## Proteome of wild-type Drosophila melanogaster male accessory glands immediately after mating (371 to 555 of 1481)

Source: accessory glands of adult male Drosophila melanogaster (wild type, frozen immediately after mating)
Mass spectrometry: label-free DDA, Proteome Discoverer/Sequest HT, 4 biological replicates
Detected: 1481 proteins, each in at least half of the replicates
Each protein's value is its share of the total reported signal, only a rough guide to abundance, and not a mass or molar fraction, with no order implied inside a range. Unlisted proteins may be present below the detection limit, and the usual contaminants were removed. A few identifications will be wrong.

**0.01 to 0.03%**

| gene name | name |
| --- | --- |
| Aats-ile | Isoleucyl-tRNA synthetase |
| Acaa | HL08109p |
| Acp53C14c | ACP53C14C |
| Act79B | Actin, larval muscle |
| Afg3l2 | AFG3 like matrix AAA peptidase subunit 2, isoform A |
| alpha-Man-Ia | Mannosyl-oligosaccharide alpha-1,2-mannosidase IA |
| AnxB9 | Annexin B9 |
| Arf1 | ADP-ribosylation factor 1 |
| ArfGAP3 | ADP-ribosylation factor GTPase activating protein 3, isoform E |
| atilla | Atilla, isoform B |
| ATPCL | ATP-citrate synthase |
| B52 | Serine-arginine protein 55 |
| betaTub85D | Tubulin beta-2 chain |
| betaTub97EF | Tubulin beta chain |
| BG642167 | BG642167 |
| bor | ATPase family AAA domain-containing protein 3A homolog |
| CG10651 | Uncharacterized protein, isoform A |
| CG10737 | Uncharacterized protein, isoform O |
| CG11857 | Uncharacterized protein, isoform C |
| CG1291 | GDP-Man:Man(1)GlcNAc(2)-PP-Dol alpha-1,3-mannosyltransferase |
| CG13887 | Endoplasmic reticulum transmembrane protein |
| CG15743 | Uncharacterized protein, isoform B |
| CG15864 | Procollagen-proline 4-dioxygenase |
| CG18233 | Procollagen-proline 4-dioxygenase |
| CG18234 | Procollagen-proline 4-dioxygenase |
| CG1970 | Complex I-49kD |
| CG3011 | Serine hydroxymethyltransferase |
| CG30410 | Ribose-5-phosphate isomerase |
| CG30415 | Reduction of Rh1, isoform A |
| CG30486 | SCP domain-containing protein |
| CG31524 | Procollagen-proline 4-dioxygenase |
| CG32444 | Aldose 1-epimerase |
| CG34129 | Male accessory gland protein |
| CG34417 | Uncharacterized protein, isoform K |
| CG3621 | Complex I-B14.5a |
| CG4174 | Uncharacterized protein, isoform D |
| CG42789 | Uncharacterized protein, isoform D |
| CG42818 | Uncharacterized protein |
| CG4670 | Sulfhydryl oxidase |
| CG5174 | Uncharacterized protein, isoform B |
| CG5261 | Dihydrolipoyllysine-residue acetyltransferase |
| CG5382 | Zinc finger protein-like 1 homolog |
| CG5554 | Thioredoxin-related transmembrane protein 1 |
| CG5703 | NADH dehydrogenase (Ubiquinone) 24 kDa subunit, isoform A |
| CG6453 | Glucosidase 2 subunit beta |
| CG7461 | Very long-chain specific acyl-CoA dehydrogenase, mitochondrial |
| CG8331 | Receptor expression-enhancing protein |
| CG9427 | Uncharacterized protein, isoform B |
| Chd64 | Transgelin |
| Cisd | CDGSH iron-sulfur domain protein |
| CNBP | CCHC-type zinc finger nucleic acid binding protein |
| Creld | RE58433p |
| Cyp1 | Peptidyl-prolyl cis-trans isomerase |
| Cyp28c1 | Cyp28c1, isoform B |
| Cyp4g1 | Cytochrome P450 4g1 |
| Cyp4p3 | Probable cytochrome P450 4p3 |
| Cyp6d5 | Probable cytochrome P450 6d5 |
| Cyt-c-p | Cytochrome c-2 |
| Dhod | Dihydroorotate dehydrogenase (quinone), mitochondrial |
| dHspB8 | LD37169p |
| Dmel\CG10041 | FI16631p1 |
| Dmel\CG12093 | AT02196p |
| Dmel\CG3609 | Trans-1,2-dihydrobenzene-1,2-diol dehydrogenase |
| Dmel\CG5112 | LD38433p |
| Dmel\CG5162 | FI01450p |
| Dmel\CG8420 | LD42037p |
| Dmel\CG9775 | RE74585p |
| Dpm1 | Dolichol-phosphate mannosyltransferase subunit 1 |
| DppIII | Dipeptidyl peptidase 3 |
| EfTuM | Elongation factor Tu |
| eIF2alpha | Eukaryotic translation initiation factor 2 subunit 1 |
| eIF2gamma | Eukaryotic translation initiation factor 2 subunit 3 |
| eIF3-S8 | Eukaryotic translation initiation factor 3 subunit C |
| eIF3-S9 | Eukaryotic translation initiation factor 3 subunit B |
| eIF3d1 | Eukaryotic translation initiation factor 3 subunit D-1 |
| eIF3e | Eukaryotic translation initiation factor 3 subunit E |
| eIF3h | Eukaryotic translation initiation factor 3 subunit H |
| eIF3i | Eukaryotic translation initiation factor 3 subunit I |
| eIF3l | Eukaryotic translation initiation factor 3 subunit L |
| eIF3m | Eukaryotic translation initiation factor 3 subunit M |
| Esyt2 | Extended synaptotagmin-like protein 2, isoform C |
| fabp | Fatty acid binding protein, isoform B |
| Fas3 | Fasciclin 3, isoform G |
| Fib | rRNA 2'-O-methyltransferase fibrillarin |
| Fkbp39 | 39 kDa FK506-binding nuclear protein |
| FucTA | Glycoprotein 3-alpha-L-fucosyltransferase A |
| Gale | UDP-glucose 4-epimerase |
| Gap69C | ADP-ribosylation factor GTPase activating protein 1, isoform B |
| Gapdh2 | Glyceraldehyde-3-phosphate dehydrogenase |
| GCS2alpha | Glucosidase II subunit alpha |
| Gdh | Glutamate dehydrogenase, mitochondrial |
| GH07925p | Short/branched chain specific acyl-CoA dehydrogenase, mitochondrial |
| GluProRS | Bifunctional glutamate/proline--tRNA ligase |
| Hex-C | Phosphotransferase |
| His2A | Histone H2A |
| Hsc70-5 | Heat shock 70 kDa protein cognate 5 |
| Hsp60A | Heat shock protein 60A |
| hts | Hu li tai shao, isoform O |
| Kr-h2 | Kruppel homolog 2, isoform C |
| l(2)06225 | ATP synthase subunit |
| l(2)35Di | Complex I-B17 |
| l(2)efl | Protein lethal(2)essential for life |
| LamC | Lamin-C |
| lectin-21Ca | IP21085p |
| lost | LD30155p |
| Megalin | Megalin, isoform A |
| Mfe2 | Peroxisomal multifunctional enzyme type 2 |
| Mhc | Myosin heavy chain, isoform O |
| Mlc-c | Myosin light chain cytoplasmic, isoform B |
| Mlp60A | Muscle LIM protein 1 |
| mod | DNA-binding protein modulo |
| Mp20 | Muscle-specific protein 20 |
| mt:CoII | Cytochrome c oxidase subunit 2 |
| ND-30 | NADH dehydrogenase [ubiquinone] iron-sulfur protein 3, mitochondrial |
| ND-42 | NADH dehydrogenase [ubiquinone] 1 alpha subcomplex subunit 10, mitochondrial |
| Nipsnap | Protein NipSnap |
| nop5 | Nucleolar protein 58 |
| nrv1 | FI04125p |
| nrv2 | Nervana 2, isoform F |
| Nurf-38 | Inorganic pyrophosphatase |
| Obp51a | Odorant binding protein c |
| P58IPK | LD25575p |
| Pdsw | NADH dehydrogenase [ubiquinone] 1 beta subcomplex subunit 10 |
| Pep | Zinc finger protein on ecdysone puffs |
| Pgant9 | Putative polypeptide N-acetylgalactosaminyltransferase 9 |
| Pgm1 | Phosphoglucomutase 1 |
| PH4alphaNE2 | Procollagen-proline 4-dioxygenase |
| Phgdh | GH03305p |
| Phm | Peptidylglycine alpha-hydroxylating monooxygenase |
| Pros35 | Proteasome subunit alpha type |
| Prosalpha3 | Proteasome subunit alpha type-4 |
| prtp | Thioredoxin domain-containing protein 5 homolog |
| Rab11 | Rab11 |
| Rho1 | Ras-like GTP-binding protein Rho1 |
| RhoL | Ras-like GTP-binding protein RhoL |
| RpL29 | Large ribosomal subunit protein eL29 |
| Rpn1 | 26S proteasome non-ATPase regulatory subunit 2 |
| RpS21 | 40S ribosomal protein S21 |
| RpS24 | 40S ribosomal protein S24 |
| RpS28b | 40S ribosomal protein S28 |
| RpS30 | 40S ribosomal protein S30 |
| Rpt1 | 26S proteasome regulatory subunit 7 |
| Rpt2 | 26S proteasome regulatory subunit 4 |
| Rpt3 | 26S proteasome regulatory complex subunit p48A |
| Rtnl1 | Reticulon-like protein |
| Sap-r | BcDNA.GH08312 |
| Scsalpha1 | Succinate--CoA ligase [ADP/GDP-forming] subunit alpha, mitochondrial |
| scu | 3-hydroxyacyl-CoA dehydrogenase type-2 |
| SdhA | Succinate dehydrogenase [ubiquinone] flavoprotein subunit, mitochondrial |
| SdhB | Succinate dehydrogenase [ubiquinone] iron-sulfur subunit, mitochondrial |
| sea | Citrate transport protein |
| Sec13 | Protein SEC13 homolog |
| Sec22 | EG:34F3.8 protein |
| sec23 | Protein transport protein SEC23 |
| sec31 | Secretory 31, isoform A |
| Sec61beta | Protein transport protein Sec61 subunit beta |
| Sfp24F | Seminal fluid protein 24F |
| Sfp51E | Seminal fluid protein 51E |
| Sfp65A | RT03039p |
| Sgt | LD24721p |
| Sord1 | Sorbitol dehydrogenase |
| Spn28B | Serpin 28B, isoform A |
| Spn42Dd | Serine protease inhibitor 42Dd |
| Spn77Bb | Serpin 77Bb |
| Srp72 | Signal recognition particle subunit SRP72 |
| SrpRbeta | Signal recognition particle receptor subunit beta |
| sturkopf | Lipid droplet-associated hydrolase |
| svr | Carboxypeptidase D |
| Syb | GEO12465p1 |
| Tctp | Translationally-controlled tumor protein homolog |
| Tm1 | Tropomyosin-1, isoforms 9A/A/B |
| Tpi | Triosephosphate isomerase |
| TppII | Tripeptidyl-peptidase 2 |
| Trx2 | Thioredoxin-2 |
| TrxT | GEO13083p1 |
| tsr | Cofilin/actin-depolymerizing factor homolog |
| Uba1 | Ubiquitin-activating enzyme E1 |
| UGP | UTP--glucose-1-phosphate uridylyltransferase |
| Unc-115a | Uncoordinated 115a, isoform G |
| Vap-33-1 | VAMP-associated protein 33kDa, isoform A |
| Vha100-1 | V-type proton ATPase subunit a |
| Vha26 | V-type proton ATPase subunit E |
| Vinc | Vinculin |
| wbl | Protein windbeutel |
| Zasp52 | Z band alternatively spliced PDZ-motif protein 52, isoform S |